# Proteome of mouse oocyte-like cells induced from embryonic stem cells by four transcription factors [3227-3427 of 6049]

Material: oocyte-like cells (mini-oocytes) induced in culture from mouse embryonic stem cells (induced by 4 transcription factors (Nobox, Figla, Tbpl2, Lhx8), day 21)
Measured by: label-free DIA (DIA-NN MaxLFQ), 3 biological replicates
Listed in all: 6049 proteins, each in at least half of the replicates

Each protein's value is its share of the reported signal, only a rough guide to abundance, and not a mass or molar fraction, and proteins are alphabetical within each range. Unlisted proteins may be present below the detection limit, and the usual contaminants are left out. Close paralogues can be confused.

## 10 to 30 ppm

| symbol | description |
| --- | --- |
| Ablim1 | Actin-binding LIM protein 1 |
| Acd | Adrenocortical dysplasia protein |
| Actn3 | Alpha-actinin-3 |
| Agfg2 | Arf-GAP domain and FG repeat-containing protein 2 |
| Aldh18a1 | Delta-1-pyrroline-5-carboxylate synthase |
| Ank3 | Ankyrin 3, epithelial |
| Ap2b1 | AP-2 complex subunit beta |
| Ap3m2 | AP-3 complex subunit mu-2 |
| Apbb2 | Amyloid beta precursor protein binding family B member 2 |
| Arap1 | Arf-GAP with Rho-GAP domain, ANK repeat and PH domain-containing protein 1 |
| Arl6 | ADP-ribosylation factor-like protein 6 |
| Armc6 | Armadillo repeat-containing protein 6 |
| Ascc2 | Activating signal cointegrator 1 complex subunit 2 |
| Ate1 | Arginyl-tRNA--protein transferase 1 |
| Atr | Serine/threonine-protein kinase ATR |
| Atxn2 | Ataxin-2 |
| Auh | Methylglutaconyl-CoA hydratase, mitochondrial |
| Bag4 | BAG family molecular chaperone regulator 4 |
| Bcr | Breakpoint cluster region protein |
| Bin1 | Bin1 protein |
| Bola3 | BolA-like protein 3 |
| Brap | BRCA1-associated protein |
| Brd8 | Bromodomain-containing protein 8 |
| Bscl2 | Seipin |
| Bub1b | Mitotic checkpoint serine/threonine-protein kinase BUB1 beta |
| Cand2 | Cullin-associated NEDD8-dissociated protein 2 |
| Carmil1 | F-actin-uncapping protein LRRC16A |
| Cbl | E3 ubiquitin-protein ligase CBL |
| Ccar2 | Cell cycle and apoptosis regulator protein 2 |
| Ccdc50 | Coiled-coil domain containing 50 |
| Ccdc92 | Coiled-coil domain-containing protein 92 |
| Cenps | Centromere protein S |
| Cep55 | Centrosomal protein of 55 kDa |
| Cfap300 | Cilia- and flagella-associated protein 300 |
| Chek1 | Serine/threonine-protein kinase Chk1 |
| Cmss1 | Protein CMSS1 |
| Commd10 | COMM domain-containing protein 10 |
| Comtd1 | Catechol O-methyltransferase domain-containing protein 1 |
| Cstf1 | Cleavage stimulation factor subunit 1 |
| Cyb5r1 | NADH-cytochrome b5 reductase 1 |
| Dcaf6 | DDB1- and CUL4-associated factor 6 |
| Dcaf7 | DDB1- and CUL4-associated factor 7 |
| Dctn5 | Dynactin subunit 5 |
| Ddah1 | N(G),N(G)-dimethylarginine dimethylaminohydrolase 1 |
| Ddx24 | ATP-dependent RNA helicase DDX24 |
| Dennd6a | Protein DENND6A |
| Dhx8 | ATP-dependent RNA helicase DHX8 |
| Dido1 | Death-inducer obliterator 1 |
| Dock5 | Dedicator of cytokinesis protein 5 |
| Dynll2 | Dynein light chain 2, cytoplasmic |
| Ears2 | Nondiscriminating glutamyl-tRNA synthetase EARS2, mitochondrial |
| Eif4a2 | Eukaryotic initiation factor 4A-II |
| Erlin1 | Erlin-1 |
| Exoc2 | Exocyst complex component 2 |
| Exoc7 | Exocyst complex component 7 |
| Fam151a | Protein FAM151A |
| Fbxo10 | F-box only protein 10 |
| Fcho1 | F-BAR domain only protein 1 |
| Fchsd1 | F-BAR and double SH3 domains protein 1 |
| Fhip1b | FHF complex subunit HOOK-interacting protein 1B |
| Fibp | Acidic fibroblast growth factor intracellular-binding protein |
| Frg1 | Protein FRG1 |
| Gatad2a | Transcriptional repressor p66 alpha |
| Gbf1 | Golgi-specific brefeldin A-resistance guanine nucleotide exchange factor 1 |
| Ghdc | GH3 domain-containing protein |
| Glcci1 | Glucocorticoid-induced transcript 1 protein |
| Gne | Bifunctional UDP-N-acetylglucosamine 2-epimerase/N-acetylmannosamine kinase |
| Gnpat | Dihydroxyacetone phosphate acyltransferase |
| Golm2 | Protein GOLM2 |
| Gpd2 | Glycerol-3-phosphate dehydrogenase, mitochondrial |
| Gpkow | G-patch domain and KOW motifs-containing protein |
| Gtf3c1 | General transcription factor 3C polypeptide 1 |
| Hagh | Hydroxyacylglutathione hydrolase, mitochondrial |
| Hells | Lymphocyte-specific helicase |
| Herc3 | Hect domain and RLD 3 |
| Hexa | Beta-hexosaminidase subunit alpha |
| Hgsnat | Heparan-alpha-glucosaminide N-acetyltransferase |
| Hkdc1 | Hexokinase HKDC1 |
| Hmmr | Hyaluronan mediated motility receptor |
| Hnrnph3 | Heterogeneous nuclear ribonucleoprotein H3 |
| Hspbp1 | Hsp70-binding protein 1 |
| Htatip2 | Protein HTATIP2 |
| Icoslg | ICOS ligand |
| Impact | Impact, RWD domain protein |
| Inpp1 | Inositol polyphosphate 1-phosphatase |
| Iqgap3 | IQ motif containing GTPase activating protein 3 |
| Kalrn | Kalirin |
| Kctd3 | BTB/POZ domain-containing protein KCTD3 |
| Klhdc2 | Kelch domain-containing protein 2 |
| Klhl12 | Kelch-like protein 12 |
| Ldlr | Low-density lipoprotein receptor |
| Lias | Lipoyl synthase, mitochondrial |
| Lrrc59 | Leucine-rich repeat-containing protein 59 |
| Mak16 | Protein MAK16 homolog |
| Mecp2 | Methyl-CpG-binding protein 2 |
| Med1 | Mediator of RNA polymerase II transcription subunit 1 |
| Mepce | 7SK snRNA methylphosphate capping enzyme |
| Micos13 | MICOS complex subunit MIC13 |
| Mid1 | E3 ubiquitin-protein ligase Midline-1 |
| Mospd1 | Motile sperm domain-containing protein 1 |
| Mthfd2 | Bifunctional methylenetetrahydrofolate dehydrogenase/cyclohydrolase, mitochondrial |
| Naa20 | N-alpha-acetyltransferase 20 |
| Ncbp3 | Nuclear cap-binding protein subunit 3 |
| Ncoa1 | Nuclear receptor coactivator 1 |
| Ndufb11 | NADH dehydrogenase [ubiquinone] 1 beta subcomplex subunit 11, mitochondrial |
| Nedd1 | Protein NEDD1 |
| Neurl4 | Neuralized-like protein 4 |
| Nmt1 | Glycylpeptide N-tetradecanoyltransferase 1 |
| Nptx2 | Neuronal pentraxin-2 |
| Nras | small monomeric GTPase |
| Nsmaf | Protein FAN |
| Nsun4 | 5-cytosine rRNA methyltransferase NSUN4 |
| Nup35 | Nucleoporin NUP35 |
| Nup37 | Nucleoporin Nup37 |
| Oas1c | Inactive 2'-5' oligoadenylate synthetase 1C |
| Odf2 | Outer dense fiber protein 2 |
| Oplah | 5-oxoprolinase |
| Otub2 | ubiquitinyl hydrolase 1 |
| Patj | InaD-like protein |
| Phactr4 | Phosphatase and actin regulator 4 |
| Phka1 | Phosphorylase b kinase regulatory subunit alpha, skeletal muscle isoform |
| Plekhg1 | Pleckstrin homology domain containing, family G (with RhoGef domain) member 1 |
| Plrg1 | Pleiotropic regulator 1 |
| Pnpla8 | Calcium-independent phospholipase A2-gamma |
| Pofut2 | GDP-fucose protein O-fucosyltransferase 2 |
| Polr2c | DNA-directed RNA polymerase II subunit RPB3 |
| Polr3b | DNA-directed RNA polymerase III subunit RPC2 |
| Polrmt | DNA-directed RNA polymerase, mitochondrial |
| Ppcs | Phosphopantothenate--cysteine ligase |
| Prkaa1 | 5'-AMP-activated protein kinase catalytic subunit alpha-1 |
| Prkx | cAMP-dependent protein kinase catalytic subunit PRKX |
| Psma1 | Proteasome subunit alpha type-1 |
| Psma6 | Proteasome subunit alpha type-6 |
| Psmb2 | Proteasome subunit beta type-2 |
| Pspc1 | Paraspeckle component 1 |
| Ptdss1 | Phosphatidylserine synthase 1 |
| Ptpn1 | Tyrosine-protein phosphatase non-receptor type 1 |
| Pura | Transcriptional activator protein Pur-alpha |
| Qtrt1 | Queuine tRNA-ribosyltransferase catalytic subunit 1 |
| Rab33b | Ras-related protein Rab-33B |
| Rab8b | Ras-related protein Rab-8B |
| Rad51c | DNA repair protein RAD51 homolog 3 |
| Rad9a | Cell cycle checkpoint control protein RAD9A |
| Rae1 | mRNA export factor |
| Raver2 | Ribonucleoprotein PTB-binding 2 |
| Rbm12 | RNA-binding protein 12 |
| Rbm22 | Pre-mRNA-splicing factor RBM22 |
| Rbm5 | RNA-binding protein 5 |
| Rcan3 | Calcipressin-3 |
| Rel | Proto-oncogene c-Rel |
| Rims3 | Regulating synaptic membrane exocytosis protein 3 |
| Rnf2 | E3 ubiquitin-protein ligase RING2 |
| Rnf31 | E3 ubiquitin-protein ligase RNF31 |
| Rptor | Regulatory-associated protein of mTOR |
| Rtf2 | Replication termination factor 2 |
| Scaf11 | SR-related CTD-associated factor 11 |
| Sdf2l1 | Stromal cell-derived factor 2-like protein 1 |
| Sec31b | Protein transport protein Sec31B |
| Sema4b | Semaphorin-4B |
| Sipa1l3 | Signal-induced proliferation-associated 1-like protein 3 |
| Slc25a11 | Mitochondrial 2-oxoglutarate/malate carrier protein |
| Slc35a1 | CMP-sialic acid transporter |
| Slc44a2 | Choline transporter-like protein 2 |
| Smc1a | Structural maintenance of chromosomes protein 1A |
| Smg6 | Telomerase-binding protein EST1A |
| Snap47 | Synaptosomal-associated protein 47 |
| Sord | Sorbitol dehydrogenase |
| Sos1 | Son of sevenless homolog 1 |
| Spryd3 | SPRY domain containing 3 |
| Srrm1 | Serine/arginine repetitive matrix protein 1 |
| Stk11ip | Serine/threonine-protein kinase 11-interacting protein |
| Stk24 | Serine/threonine-protein kinase 24 |
| Stxbp4 | Syntaxin-binding protein 4 |
| Syngr3 | Synaptogyrin-3 |
| Tfcp2 | Alpha-globin transcription factor CP2 |
| Thoc2 | THO complex subunit 2 |
| Tmod2 | Tropomodulin-2 |
| Tom1l1 | TOM1-like protein 1 |
| Tpd52l1 | Tpd52l1 protein |
| Tprkb | EKC/KEOPS complex subunit Tprkb |
| Trappc14 | Trafficking protein particle complex subunit 14 |
| Ttc4 | Tetratricopeptide repeat protein 4 |
| Ttc9c | Tetratricopeptide repeat protein 9C |
| Ttf1 | Transcription termination factor 1 |
| Ttf2 | Transcription termination factor 2 |
| Ttn | Titin |
| Tubal3 | Tubulin alpha chain-like 3 |
| Tubgcp3 | Gamma-tubulin complex component 3 |
| Uap1 | UDP-N-acetylhexosamine pyrophosphorylase |
| Ube2g1 | Ubiquitin-conjugating enzyme E2 G1 |
| Ube2v2 | Ubiquitin-conjugating enzyme E2 variant 2 |
| Ubp1 | Upstream-binding protein 1 |
| Usp40 | Ubiquitin carboxyl-terminal hydrolase 40 |
| Wdr45b | WD repeat domain phosphoinositide-interacting protein 3 |
| Wdr54 | WD repeat-containing protein 54 |
| Xrn1 | 5'-3' exoribonuclease 1 |
| Yap1 | Transcriptional coactivator YAP1 |
| Ywhag | 14-3-3 protein gamma |
| Zfyve16 | Zinc finger FYVE domain-containing protein 16 |
| Znf326 | DBIRD complex subunit ZNF326 |
| Znf512 | Zinc finger protein 512 |